# Semaphorin-3D (SEMA3D) in Homo sapiens

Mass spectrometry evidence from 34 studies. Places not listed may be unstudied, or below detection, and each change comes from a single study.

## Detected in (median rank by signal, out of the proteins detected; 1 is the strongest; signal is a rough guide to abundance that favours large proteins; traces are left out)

- NP/inner annulus fibrosus | rank 640 of 990 (1 study)
- outer annulus fibrosus | rank 930 of 1500 (1 study)
- iPSC-derived neurons | rank 2200 of 7500 (2 studies, 1600 to 2900)
- retinal pigment epithelium | rank 2300 of 7100 (1 study)
- sperm | rank 2500 of 5000 (3 studies, 2200 to 3400)
- 22Rv1 cells | rank 3000 of 7300 (1 study)
- HaCaT cells | rank 3800 of 6600 (1 study)
- cultured adipocytes | rank 3700 of 6000 (1 study)
- midbrain organoids | rank 3900 of 6300 (1 study)
- prostate cancer organoids | rank 4200 of 7100 (1 study)
- HaCaT cells (Homo sapiens with Human alphaherpesvirus 1) | rank 4300 of 6600 (1 study)
- cardiac endothelial cells | rank 5600 of 8400 (1 study)
- kidney endothelial cells | rank 5800 of 8500 (1 study)

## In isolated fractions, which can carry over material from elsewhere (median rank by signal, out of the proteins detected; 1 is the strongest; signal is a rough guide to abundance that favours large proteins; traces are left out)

- T24 cells, extracellular matrix | rank 190 of 880 (1 study)
- HEK293T cells, culture medium | rank 280 of 1600 (1 study)
- RPE-1 cells, cell-derived extracellular matrix | rank 280 of 1200 (1 study)
- C-33 A cells, cytoplasm | rank 440 of 2300 (1 study)

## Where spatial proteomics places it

- nucleus (UniProt gives secreted) | iNeurons

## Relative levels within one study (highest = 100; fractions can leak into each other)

- BT-549 cells 100, MCF7 cells 44, HCC1937 cells 43, HCC1954 cells 40, down to LCC2 cells 31
- CAL-51 cells 100, MDA-MB-157 cells 18, HCC1143 cells 17, HCC38 cells 12, down to T47D cells 9
- fractions of HEK293T cells: SEC61b-positive ER membrane vesicles 100, microsomes 39, whole 31

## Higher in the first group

- subcellular fractions of human fibroblast cells | Sendai virus infection vs uninfected | 2× (n=3)
- human fibroblast cells | Sendai virus (6 h) vs uninfected | 1.5× (n=2)
- human fibroblast cells | Sendai virus (8 h) vs uninfected | 2.8× (n=2)
- culture medium of human HaCaT keratinocytes | V8 protease (24 h) vs vehicle control | 2.4× (n=5)
- human Huh7 hepatoma cells | 10 mM FAC vs untreated | 1.7× (n=4)
- human Huh7 hepatoma cells | 10 mM FAC with copper vs untreated | 1.5× (n=4)
- human hiPSC-derived Ngn2-induced neurons vs human hiPSCs | Ngn2-induced neurons (18 days) vs hiPSCs | 66× (n=2)
- human iPSC-derived cells carrying doxycycline-inducible NGN2, cultured feeder-free | day 7 of neuronal induction vs undifferentiated iPSCs | quantified only in Day 7 neurons (n=3)
- human iPSC-derived cells carrying doxycycline-inducible NGN2, cultured feeder-free | day 14 of neuronal induction vs undifferentiated iPSCs | quantified only in Day 14 neurons (n=3)
- human induced pluripotent stem cells differentiated into keratinocytes in culture | day 17 of differentiation vs day 0 | quantified only in Day 17 (n=5)
- human K029A melanoma cells | pitavastatin (24 h) vs DMSO, in BRAF-inhibitor resistant cells | 2.4× (n=3)
- human K029A melanoma cells | chronic BRAF-inhibitor resistant vs parental, both DMSO-treated | 2.6× (n=3)
- human SK-MEL-2 melanoma cells | CDS2 knockout vs control sgRNA | 2.1× (n=4)

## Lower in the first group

- conditioned medium of human adipocytes differentiated in culture from adipose-derived stem cells | HSL siRNA knockdown vs control GFP siRNA | 2.9× (n=8)
- human HEK293 wild-type cells | hypoxia (1% O2, 1 week) vs normoxia (21% O2) | quantified only in Normoxia (n=3)
- human HFFF-TERT fibroblasts | vaccinia virus 12 h vs 18 h mock | 1.8× (n=3)
- human K029A melanoma cells | pitavastatin plus GGPP vs pitavastatin alone, in BRAF-inhibitor resistant cells | 2.1× (n=3)
- serum-free culture medium of human MDA-MB-231 breast cancer cells | palbociclib (7 days) vs DMSO | 1.3× (n=3)
- primary human retinal endothelial cells | miR-143 mimic vs scrambled control miRNA | 1.6× (n=4)
- human induced pluripotent stem cell-derived retinal pigment epithelium monolayers | 12 h after enzymatic dissociation vs undissociated monolayer | 2.7× (n=3)
- human induced pluripotent stem cell-derived retinal pigment epithelium monolayers | 48 h after enzymatic dissociation vs undissociated monolayer | 1.4× (n=3)

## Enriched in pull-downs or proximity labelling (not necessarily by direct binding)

- streptavidin pull-downs of biotinylated proteins from human RKO cells expressing TurboID-TRIM52 vs streptavidin pull-downs of biotinylated proteins from human RKO cells expressing TurboID-EGFP | TurboID-TRIM52 pull-down vs TurboID-EGFP pull-down, both with epoxomicin | 7.5× (n=3)